DINCH exposure and central carbon metabolites in human SGBS adipocytes under PPARG blockade

Human SGBS preadipocytes were differentiated for 12 days in the presence of the PPARG antagonist GW9662, with or without 10 µM DINCH, a cyclohexane dicarboxylate plasticizer that replaced DEHP. The design asks whether DINCH alters adipocyte metabolism through routes other than PPARG. Intracellular polar metabolites of central carbon metabolism were measured by targeted LC-MS.

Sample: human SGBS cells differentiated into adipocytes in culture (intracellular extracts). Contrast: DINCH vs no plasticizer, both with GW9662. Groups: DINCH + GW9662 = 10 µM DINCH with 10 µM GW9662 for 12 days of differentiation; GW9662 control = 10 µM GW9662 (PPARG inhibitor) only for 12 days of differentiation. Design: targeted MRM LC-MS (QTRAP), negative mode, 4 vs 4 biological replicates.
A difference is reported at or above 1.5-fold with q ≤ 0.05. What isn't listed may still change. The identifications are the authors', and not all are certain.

Of 26 compounds tested, 1 was higher and 1 lower in “DINCH + GW9662” than in “GW9662 control”.

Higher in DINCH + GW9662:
Malonyl-CoA; 3.1-fold, 4/4 agree

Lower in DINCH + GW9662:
Pyruvic acid; 1.6-fold, 4/4 agree

Malonyl-CoA, which is made by acetyl-CoA carboxylase and is the committed substrate for fatty acid synthesis, is higher with DINCH, while pyruvate is lower. Cells given MINCH, the DINCH metabolite, show an even larger rise in malonyl-CoA but no fall in pyruvate.